## deoxyDHCer 18:0

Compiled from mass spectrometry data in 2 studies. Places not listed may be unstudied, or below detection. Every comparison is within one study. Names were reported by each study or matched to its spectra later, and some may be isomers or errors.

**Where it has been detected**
  epididymal adipose tissue (Mus musculus): 1 study
  cerebral cortex (Mus musculus): 1 study
  skeletal muscle (Mus musculus): 1 study

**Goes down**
  cerebral cortex of male C57BL/6J mice; aged (112 weeks) vs young (8 weeks): 2.4x (n=5)
  femoral muscle of male C57BL/6J mice; aged (112 weeks) vs young (8 weeks): 1.6x (n=5)